== Nubp2 Cytosolic Fe-S cluster assembly factor NUBP2 in Rattus norvegicus [Q68FS1] ==

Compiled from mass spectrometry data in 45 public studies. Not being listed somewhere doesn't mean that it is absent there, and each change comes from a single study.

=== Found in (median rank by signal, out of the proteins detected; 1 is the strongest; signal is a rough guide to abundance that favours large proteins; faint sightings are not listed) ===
* submandibular gland  no. 1100 of 4700 (1 study)
* cultured neuronal cells  no. 1500 of 6300 (1 study)
* RCS cells  no. 1200 of 3400 (1 study)
* kidney  no. 1500 of 5100 (5 studies, 1200 to 4900)
* INS-1E cells  no. 1900 of 6300 (2 studies, 1600 to 2200)
* INS-1 cells  no. 1700 of 5000 (1 study)
* PC12 cells  no. 1500 of 3700 (2 studies, 1400 to 1600)
* skeletal muscle  no. 1500 of 3400 (1 study)
* spleen  no. 1300 of 2600 (1 study)
* thymus  no. 1700 of 3800 (1 study)
* astrocytes  no. 1700 of 3700 (1 study)
* cerebellar white matter  no. 2000 of 4900 (1 study)
* cardiomyocytes  no. 1500 of 2700 (2 studies, 1000 to 2000)
* liver  no. 1800 of 3700 (7 studies, 900 to 4300)
* testis  no. 1800 of 3100 (3 studies, 1700 to 1900)
* frontal cortex  no. 2400 of 4800 (1 study)
* right ventricle  no. 2700 of 5300 (1 study)
* left ventricle  no. 2700 of 5400 (1 study)
* cerebellum molecular layer  no. 2700 of 5100 (1 study)
* left atrium  no. 2900 of 5600 (1 study)
* Sertoli cells  no. 2600 of 4400 (1 study)
* NR8383 cells  no. 3100 of 6000 (1 study)
* bone marrow mesenchymal stromal cells  no. 3400 of 7300 (1 study)
* primitive heart tube  no. 3400 of 7100 (1 study)
* right atrium  no. 3100 of 5700 (1 study)
* spinal cord  no. 3100 of 5500 (4 studies, 1800 to 4000)
* hippocampus  no. 3800 of 8000 (3 studies, 2000 to 4700)
* heart primordium  no. 3600 of 7200 (1 study)
* spermatids  no. 2800 of 4200 (1 study)
* heart  no. 3500 of 6400 (3 studies, 3000 to 4400)
* lung  no. 3900 of 7600 (2 studies, 1900 to 5900)
* trigeminal ganglion  no. 3100 of 4800 (1 study)
* cortical neurons  no. 3100 of 4700 (1 study)
* neurointermediate lobe of pituitary  no. 4700 of 7400 (2 studies, 4300 to 5200)

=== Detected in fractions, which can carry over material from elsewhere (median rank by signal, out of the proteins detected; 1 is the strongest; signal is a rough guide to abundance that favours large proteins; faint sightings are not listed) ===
* INS-1E cells, cytoplasm  no. 1200 of 6800 (1 study)

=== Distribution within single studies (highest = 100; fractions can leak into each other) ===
* fractions of INS-1E cells: cytoplasm 100, whole 37, nucleus 3, membranes 2

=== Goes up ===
* 3 days of differentiation vs undifferentiated myoblasts, in membrane-enriched fraction of rat L6 myoblast cell line differentiated into myotubes: 1.4x (n=3)
* 7-day myotubes vs undifferentiated myoblasts, in membrane-enriched fraction of rat L6 myoblast cell line differentiated into myotubes: 1.6x (n=3)

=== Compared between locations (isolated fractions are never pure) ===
* cytoplasm vs total lysate, in Rattus norvegicus INS-1E cells: 2.1x higher (n=3)
* membrane fraction vs total lysate, in Rattus norvegicus INS-1E cells: 20x lower (n=3)
* nucleus vs total lysate, in Rattus norvegicus INS-1E cells: 14x lower (n=3)
* kidney vs lung, in Rattus norvegicus: 3.6x higher (n=8, technical repeats)
* lung vs kidney, in Rattus norvegicus: 1.8x lower (n=4)
* testis vs kidney, in Rattus norvegicus: 1.5x lower (n=4)